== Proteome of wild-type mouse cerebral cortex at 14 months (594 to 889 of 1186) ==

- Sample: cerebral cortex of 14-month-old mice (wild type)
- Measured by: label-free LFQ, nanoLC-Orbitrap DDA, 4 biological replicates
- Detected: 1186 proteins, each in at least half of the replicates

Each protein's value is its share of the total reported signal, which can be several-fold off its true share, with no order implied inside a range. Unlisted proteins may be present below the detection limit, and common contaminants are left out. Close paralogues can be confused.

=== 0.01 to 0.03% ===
Aars1 (Alanine--tRNA ligase, cytoplasmic); Acaa2 (3-ketoacyl-CoA thiolase, mitochondrial); Actbl2 (Beta-actin-like protein 2); Actr1a (Alpha-centractin); Adam23 (Disintegrin and metalloproteinase domain-containing protein 23); Ahcy (Adenosylhomocysteinase); Akap5 (A-kinase anchor protein 5); Alcam (CD166 antigen); Aldh7a1 (Alpha-aminoadipic semialdehyde dehydrogenase); Anks1b (Ankyrin repeat and sterile alpha motif domain-containing protein 1B); Ap3b2 (AP-3 complex subunit beta-2); Apoe (Apolipoprotein E); Arl8b (ADP-ribosylation factor-like protein 8B); Atl1 (Atlastin-1); Atox1 (Copper transport protein ATOX1); Atp1b3 (Sodium/potassium-transporting ATPase subunit beta-3); Atp2b3 (Calcium-transporting ATPase); Atp2b4 (Plasma membrane calcium-transporting ATPase 4).
Atp5if1 (ATPase inhibitor, mitochondrial); Bcas1 (Breast carcinoma-amplified sequence 1 homolog); Camk2d (calcium/calmodulin-dependent protein kinase); Camk2g (Calcium/calmodulin-dependent protein kinase type II subunit gamma); Caskin1 (Caskin-1); Cd9 (CD9 antigen); Cndp2 (Cytosolic non-specific dipeptidase); Cotl1 (Coactosin-like protein); Cplx1 (Complexin-1); Cpne6 (Copine-6); Crip2 (Cysteine-rich protein 2); Crk (Adapter molecule crk); Csnk2b (Casein kinase II subunit beta); Cst3 (Cystatin-C); Ctnna2 (Catenin alpha-2); Ctnnd2 (Catenin delta-2); Ctsb (Cathepsin B); Cyb5b (Cytochrome b5 type B).
Cyria (CYFIP-related Rac1 interactor A); Cyrib (CYFIP-related Rac1 interactor B); Ddx39b/Ddx39a (Spliceosome RNA helicase Ddx39b); Dhx9 (ATP-dependent RNA helicase A); Dpp6 (A-type potassium channel modulatory protein DPP6); Dpysl3 (Dihydropyrimidinase-related protein 3); Dpysl5 (Dihydropyrimidinase-related protein 5); Dync1li1 (Cytoplasmic dynein 1 light intermediate chain 1); Echs1 (Enoyl-CoA hydratase, mitochondrial); Eif4b (Eukaryotic translation initiation factor 4B); Elob (Elongin-B); Eloc (Elongin-C); Etfb (Electron transfer flavoprotein subunit beta); Ezr (Ezrin); Fbxo2 (F-box only protein 2); Flot1 (Flotillin-1); Fus (RNA-binding protein FUS); Gmfb (Glia maturation factor beta).
Gnas (Guanine nucleotide-binding protein G(s) subunit alpha isoforms short); Gng3 (Guanine nucleotide-binding protein G(I)/G(S)/G(O) subunit gamma-3); Gpd1l (Glycerol-3-phosphate dehydrogenase 1-like protein); Gpr158 (Metabotropic glycine receptor); Grhpr (Glyoxylate reductase/hydroxypyruvate reductase); Grm3 (Metabotropic glutamate receptor 3); Hadha (Trifunctional enzyme subunit alpha, mitochondrial); Hadhb (Trifunctional enzyme subunit beta, mitochondrial); Hagh (Hydroxyacylglutathione hydrolase, mitochondrial); Hapln2 (Hyaluronan and proteoglycan link protein 2); Hdgfl3/Hdgfl2 (Hepatoma-derived growth factor-related protein 3); Hnrnpul2 (Heterogeneous nuclear ribonucleoprotein U-like protein 2); Hsd17b10 (3-hydroxyacyl-CoA dehydrogenase type-2); Icam5 (Intercellular adhesion molecule 5); Iqsec1 (IQ motif and SEC7 domain-containing protein 1); Kgd4 (Alpha-ketoglutarate dehydrogenase component 4); Khsrp (Far upstream element-binding protein 2); Lancl2 (LanC-like protein 2).
Lap3 (Cytosol aminopeptidase); Lgalsl (Galectin-related protein); Lxn (Latexin); Ly6h (Lymphocyte antigen 6H); Macroh2a1 (Core histone macro-H2A.1); Mgst3 (Glutathione S-transferase 3, mitochondrial); Mobp (Myelin-associated oligodendrocyte basic protein); Mpc2 (Mitochondrial pyruvate carrier 2); Nap1l1 (Nucleosome assembly protein 1-like 1); Nars1 (Asparagine--tRNA ligase, cytoplasmic); Ncam2 (Neural cell adhesion molecule 2); Ndrg3 (Protein NDRG3); Ndufa11 (NADH dehydrogenase [ubiquinone] 1 alpha subcomplex subunit 11); Ndufa7 (NADH dehydrogenase [ubiquinone] 1 alpha subcomplex subunit 7); Ndufb5 (NADH dehydrogenase [ubiquinone] 1 beta subcomplex subunit 5, mitochondrial); Ndufb6 (NADH dehydrogenase [ubiquinone] 1 beta subcomplex subunit 6); Ndufb7 (NADH dehydrogenase [ubiquinone] 1 beta subcomplex subunit 7); Ndufc2 (NADH dehydrogenase [ubiquinone] 1 subunit C2).
Ndufs7 (NADH dehydrogenase [ubiquinone] iron-sulfur protein 7, mitochondrial); Ndufs8 (NADH dehydrogenase [ubiquinone] iron-sulfur protein 8, mitochondrial); Negr1 (Neuronal growth regulator 1); Nherf1 (Na(+)/H(+) exchange regulatory cofactor NHE-RF1); Nipsnap2 (Protein NipSnap homolog 2); Nme1 (Nucleoside diphosphate kinase A); Nsfl1c (NSFL1 cofactor p47); Nudt3 (Diphosphoinositol polyphosphate phosphohydrolase 1); P4hb (Protein disulfide-isomerase); Pcsk1n (ProSAAS); Pdcd6ip (Programmed cell death 6-interacting protein); Pgm2l1 (Glucose 1,6-bisphosphate synthase); Pip4k2b (Phosphatidylinositol 5-phosphate 4-kinase type-2 beta); Ppme1 (Protein phosphatase methylesterase 1); Ppp1ca (Serine/threonine-protein phosphatase PP1-alpha catalytic subunit); Prkar2a (cAMP-dependent protein kinase type II-alpha regulatory subunit); Prkce (Protein kinase C epsilon type); Prps1/Prps2 (Ribose-phosphate pyrophosphokinase 1).
Psip1 (PC4 and SFRS1-interacting protein); Psma7/Psma8 (Proteasome subunit alpha type-7); Psmb5 (Proteasome subunit beta type-5); Psmb6 (Proteasome subunit beta type-6); Ptges3 (Prostaglandin E synthase 3); Ptpa (Serine/threonine-protein phosphatase 2A activator); Purb (Transcriptional regulator protein Pur-beta); Rab1b (Ras-related protein Rab-1B); Rack1 (Small ribosomal subunit protein RACK1); Ranbp1 (Ran-specific GTPase-activating protein); Rap2b/Rap2c (Ras-related protein Rap-2b); Rbmx/Rbmxl1 (RNA-binding motif protein, X chromosome); Rgs7 (Regulator of G-protein signaling 7); Rhob (Rho-related GTP-binding protein RhoB); Rhog (Rho-related GTP-binding protein RhoG); Rida (2-iminobutanoate/2-iminopropanoate deaminase); Rpl10a (Large ribosomal subunit protein uL1); Rpl14 (Large ribosomal subunit protein eL14).
Rpl18 (Large ribosomal subunit protein eL18); Rpl22 (Large ribosomal subunit protein eL22); Rpl3 (Large ribosomal subunit protein uL3); Rpl31 (Large ribosomal subunit protein eL31); Rpl4 (Large ribosomal subunit protein uL4); Rpl7 (Large ribosomal subunit protein uL30); Rpl7a (Large ribosomal subunit protein eL8); Rplp0 (Large ribosomal subunit protein uL10); Rplp1 (Large ribosomal subunit protein P1); Rps12 (Small ribosomal subunit protein eS12); Rps16 (Small ribosomal subunit protein uS9); Rps2 (Small ribosomal subunit protein uS5); Rps20 (Small ribosomal subunit protein uS10); Rps3a (Small ribosomal subunit protein eS1); Rps4x (Small ribosomal subunit protein eS4); Rps6 (Small ribosomal subunit protein eS6); S100b (Protein S100-B); Sars1 (Serine--tRNA ligase, cytoplasmic).
Scamp5 (Secretory carrier-associated membrane protein 5); Septin9 (Septin-9); Set (Protein SET); Sh3bgrl3 (SH3 domain-binding glutamic acid-rich-like protein 3); Slc32a1 (Vesicular inhibitory amino acid transporter); Srr (Serine racemase); Srsf7 (Serine/arginine-rich splicing factor 7); St13 (Hsc70-interacting protein); Syncrip (Heterogeneous nuclear ribonucleoprotein Q); Tardbp (TAR DNA-binding protein 43); Timm9 (Mitochondrial import inner membrane translocase subunit Tim9); Tpt1 (Translationally-controlled tumor protein); Tst (Thiosulfate sulfurtransferase); Ttyh1 (Protein tweety homolog 1); Txnl1 (Thioredoxin-like protein 1); Ube2l3 (Ubiquitin-conjugating enzyme E2 L3); Ubqln2 (Ubiquilin-2); Ugp2 (UTP--glucose-1-phosphate uridylyltransferase).
Wdr7 (WD repeat-containing protein 7).

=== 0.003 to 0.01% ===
Ablim1 (Actin-binding LIM protein 1); Acat2 (Acetyl-CoA acetyltransferase, cytosolic); Acsbg1 (Long-chain-fatty-acid--CoA ligase ACSBG1); Add3 (Gamma-adducin); Adk (Adenosine kinase); Agfg1 (Arf-GAP domain and FG repeat-containing protein 1); Ak3 (GTP:AMP phosphotransferase AK3, mitochondrial); Ank3 (Ankyrin-3); Ap3d1 (AP-3 complex subunit delta-1); Apoa1 (Apolipoprotein A-I); Arfgap1 (ADP-ribosylation factor GTPase-activating protein 1); Atcay (Caytaxin); Atp6ap1 (V-type proton ATPase subunit S1); Atp6v0c (V-type proton ATPase 16 kDa proteolipid subunit c); Cask (Peripheral plasma membrane protein CASK); Cdk5 (Cyclin-dependent kinase 5); Cfl2 (Cofilin-2); Chchd3 (MICOS complex subunit Mic19); Clasp2 (CLIP-associating protein 2); Coro1b (Coronin-1B); Csnk2a1 (Casein kinase II subunit alpha); Cstb (Cystatin-B); Dbnl (Drebrin-like protein); Ddb1 (DNA damage-binding protein 1); Ddx1 (ATP-dependent RNA helicase DDX1); Dnaja1 (DnaJ homolog subfamily A member 1); Dynll1 (Dynein light chain 1, cytoplasmic).
Dynlrb1 (Dynein light chain roadblock-type 1); Eef1d (Elongation factor 1-delta); Epdr1 (Mammalian ependymin-related protein 1); Eps15l1 (Epidermal growth factor receptor substrate 15-like 1); Ermn (Ermin); Gad2 (Glutamate decarboxylase 2); Gdap1l1 (Ganglioside-induced differentiation-associated protein 1-like 1); Get3 (ATPase GET3); Git1 (ARF GTPase-activating protein GIT1); Gltp (Glycolipid transfer protein); Gmps (GMP synthase [glutamine-hydrolyzing]); Gng7 (Guanine nucleotide-binding protein G(I)/G(S)/G(O) subunit gamma-7); Grb2 (Growth factor receptor-bound protein 2); Gria3 (Glutamate receptor 3); Gsn (Gelsolin); Gsta4 (Glutathione S-transferase A4); Hdhd2 (Haloacid dehalogenase-like hydrolase domain-containing protein 2); Hepacam (Hepatic and glial cell adhesion molecule); Hnrnpab (Heterogeneous nuclear ribonucleoprotein A/B); Hnrnpdl (Heterogeneous nuclear ribonucleoprotein D-like); Hnrnpm (Heterogeneous nuclear ribonucleoprotein M); Hsbp1 (Heat shock factor-binding protein 1); Hspa1a/Hspa1b (Heat shock 70 kDa protein 1A); Iars2 (Isoleucine--tRNA ligase, mitochondrial); Iqsec2 (IQ motif and SEC7 domain-containing protein 2); Itpka (Inositol-trisphosphate 3-kinase A); Kcna2 (Potassium voltage-gated channel subfamily A member 2).
Kiaa0513 (Uncharacterized protein KIAA0513); Kif2a (Kinesin-like protein KIF2A); Kif5c/Kif5a (Kinesin heavy chain isoform 5C); L1cam (Neural cell adhesion molecule L1); Lancl1 (Glutathione S-transferase LANCL1); Lgals1 (Galectin-1); Lrp1 (Prolow-density lipoprotein receptor-related protein 1); Maob (Amine oxidase [flavin-containing] B); Map2k4 (Dual specificity mitogen-activated protein kinase kinase 4); Mapre1 (Microtubule-associated protein RP/EB family member 1); Mpc1 (Mitochondrial pyruvate carrier 1); Nap1l4 (Nucleosome assembly protein 1-like 4); Ndrg1 (Protein NDRG1); Ndufa3 (NADH dehydrogenase [ubiquinone] 1 alpha subcomplex subunit 3); Ndufb3 (NADH dehydrogenase [ubiquinone] 1 beta subcomplex subunit 3); Nebl (LIM zinc-binding domain-containing Nebulette); Nono (Non-POU domain-containing octamer-binding protein); Nptx1 (Neuronal pentraxin-1); Nt5c (5'(3')-deoxyribonucleotidase, cytosolic type); Nutf2 (Nuclear transport factor 2); Ola1 (Obg-like ATPase 1); Pgp (Glycerol-3-phosphate phosphatase); Phpt1 (14 kDa phosphohistidine phosphatase); Pin1 (Peptidyl-prolyl cis-trans isomerase NIMA-interacting 1); Ppa1 (Inorganic pyrophosphatase); Ppa2 (Inorganic pyrophosphatase 2, mitochondrial); Ppfia3 (Liprin-alpha-3).
Ppib (Peptidyl-prolyl cis-trans isomerase B); Ppid (Peptidyl-prolyl cis-trans isomerase D); Ppm1a (Protein phosphatase 1A); Ppp1r9b (Neurabin-2); Ppp2r5e (Serine/threonine-protein phosphatase 2A 56 kDa regulatory subunit epsilon isoform); Prnp (Major prion protein); Psma1 (Proteasome subunit alpha type-1); Psma3 (Proteasome subunit alpha type-3); Psma4 (Proteasome subunit alpha type-4); Psmd2 (26S proteasome non-ATPase regulatory subunit 2); Ptk2b (Protein-tyrosine kinase 2-beta); Pygm (Glycogen phosphorylase, muscle form); Rab10 (Ras-related protein Rab-10); Rab35 (Ras-related protein Rab-35); Rab3c (Ras-related protein Rab-3C); Rad23b (UV excision repair protein RAD23 homolog B); Rbbp9 (Serine hydrolase RBBP9); Rock2 (Rho-associated protein kinase 2); Rpl11 (Large ribosomal subunit protein uL5); Rpl23 (Large ribosomal subunit protein uL14); Rpl23a (Large ribosomal subunit protein uL23); Rpl26 (Large ribosomal subunit protein uL24); Rpl27 (Large ribosomal subunit protein eL27); Rpl27a (Large ribosomal subunit protein uL15); Rpl6 (Large ribosomal subunit protein eL6); Rpn1 (Dolichyl-diphosphooligosaccharide--protein glycosyltransferase subunit 1); Rps11 (Small ribosomal subunit protein uS17).
Rps13 (Small ribosomal subunit protein uS15); Rps14 (Small ribosomal subunit protein uS11); Rps19 (Small ribosomal subunit protein eS19); Rps7 (Small ribosomal subunit protein eS7); Rps8 (Small ribosomal subunit protein eS8); Rufy3 (Protein RUFY3); S100a1 (Protein S100-A1); Samm50 (Sorting and assembly machinery component 50 homolog); Septin4 (Septin-4); Serbp1 (SERPINE1 mRNA-binding protein 1); Sfxn1 (Sideroflexin-1); Slc2a3 (Solute carrier family 2, facilitated glucose transporter member 3); Slc6a17 (Sodium-dependent neutral amino acid transporter SLC6A17); Slc8a1 (Sodium/calcium exchanger 1); Smap1 (Stromal membrane-associated protein 1); Snap47 (Synaptosomal-associated protein 47); Spr (Sepiapterin reductase); Srsf1 (Serine/arginine-rich splicing factor 1); Timm13 (Mitochondrial import inner membrane translocase subunit Tim13); Tomm22 (Mitochondrial import receptor subunit TOM22 homolog); Trim2 (Tripartite motif-containing protein 2); Twf2 (Twinfilin-2); Ube2d2/Ube2d3/Ube2d2b (Ubiquitin-conjugating enzyme E2 D2); Uchl3/Uchl4 (Ubiquitin carboxyl-terminal hydrolase isozyme L3); Wbp2 (WW domain-binding protein 2).